**LDBPK_362110 (Uncharacterized protein), Leishmania donovani**

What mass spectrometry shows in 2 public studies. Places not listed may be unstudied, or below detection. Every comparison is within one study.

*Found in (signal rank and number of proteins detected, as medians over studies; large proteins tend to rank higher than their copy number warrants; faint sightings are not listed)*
• cultured cells: rank 2900 of 5800 (2 studies, 2500 to 3400)

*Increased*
• 24 h spermidine starvation vs spermidine-supplemented 0 h, in Leishmania donovani spermidine synthase deletion (del-spdsyn) promastigotes: 1.6x (n=3)
• 48 h spermidine starvation vs spermidine-supplemented 0 h, in Leishmania donovani spermidine synthase deletion (del-spdsyn) promastigotes: 1.3x (n=3)